== Plasma metabolites of young wild female North American red squirrels (negative-mode LC-MS) ==

Blood plasma was taken from young female red squirrels (Tamiasciurus hudsonicus) in a wild population whose individuals are followed from birth to death. These young animals were sampled alongside the oldest squirrels in the population, to look for metabolic signatures of ageing like those reported in laboratory mice. Metabolites were measured by untargeted reversed-phase LC-MS in negative ion mode, which favours acids such as fatty acids and organic acids.

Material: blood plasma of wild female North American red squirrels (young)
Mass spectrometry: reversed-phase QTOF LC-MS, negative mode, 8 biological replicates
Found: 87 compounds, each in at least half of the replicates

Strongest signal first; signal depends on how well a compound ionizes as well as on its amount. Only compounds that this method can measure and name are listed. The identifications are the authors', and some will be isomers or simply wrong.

Inosine; Tryptophan; Linoleic acid; Oleic acid; 4-Methyl-2-oxopentanoic acid; 3-Methyl-2-oxopentanoic acid: seen in 7 of 8; Hippuric acid: seen in 7 of 8; Phenylalanine; Palmitic acid; Arachidonic acid; Citric acid; Stearic acid; Succinic acid; Pyroglutamic acid; Tyrosine; Isoleucine; Pantothenic acid; Adipic acid; Xanthine; Lauric acid; Isocitric acid.
Hyodeoxycholic acid; Docosahexaenoic acid; Hypoxanthine; Uric acid: seen in 6 of 8; 2-Oxoglutaric acid: seen in 6 of 8; FA 20:1; 3-(4-Hydroxyphenyl)lactic acid: seen in 6 of 8; Palmitoleic acid; Myristic acid; Uridine; LPE 18:0; Taurolithocholic acid: seen in 7 of 8; 3-Hydroxy-3-methylglutaric acid: seen in 7 of 8; Behenic acid; Deoxycholic acid; Glycerol 2-phosphate: seen in 4 of 8; Lignoceric acid; Heptadecanoic acid; N-Acetylphenylalanine: seen in 7 of 8; Methylmalonic acid: seen in 7 of 8; Arachidic acid.
Maleic acid: seen in 6 of 8; Retinoic acid; N-Acetylalanine: seen in 6 of 8; Kynurenine: seen in 6 of 8; 5-Hydroxyindoleacetic acid: seen in 7 of 8; Fumaric acid: seen in 7 of 8; trans-Aconitic acid: seen in 4 of 8; Mevalonic acid: seen in 7 of 8; Pyruvic acid: seen in 7 of 8; Allantoin: seen in 6 of 8; IDP: seen in 4 of 8; 3-Phosphoglyceric acid; Urocanic acid: seen in 5 of 8; Leukotriene B4; Glutamine: seen in 7 of 8; Ethylmalonic acid: seen in 5 of 8; dUMP: seen in 6 of 8; Glutaric acid: seen in 7 of 8; 5-Aminopentanoic acid: seen in 7 of 8; Erucic acid; Nervonic acid.
Histidine; Tridecanoic acid; Glutathione disulfide: seen in 6 of 8; Glucaric acid; Xanthosine: seen in 6 of 8; Deoxyuridine: seen in 7 of 8; Phenylpyruvic acid: seen in 5 of 8; N-Acetylglycine: seen in 5 of 8; Benzoic acid: seen in 6 of 8; 5-Hydroxytryptophan: seen in 6 of 8; Valine: seen in 4 of 8; 4-Hydroxybenzoic acid: seen in 6 of 8; Phytanic acid: seen in 7 of 8; Itaconic acid: seen in 4 of 8; Myristoleic acid; Thymidine: seen in 6 of 8; Citrulline: seen in 5 of 8; Deoxyinosine: seen in 6 of 8; 3-Ureidopropionic acid: seen in 5 of 8; Oxalic acid: seen in 5 of 8; Taurine: seen in 5 of 8.
Tricosanoic acid; N-Acetylneuraminic acid; UMP: seen in 4 of 8.

Free fatty acids, led by linoleic and oleic acid, rank near the top together with the branched-chain keto acids 4-methyl-2-oxopentanoic and 3-methyl-2-oxopentanoic acid, which come from leucine and isoleucine breakdown. Hippuric acid, a glycine conjugate of benzoate from plant phenolics and gut microbes, is prominent, as would fit a seed- and cone-eating diet. Inosine and hypoxanthine can rise in blood during handling before plasma is separated, so their levels may partly reflect sampling.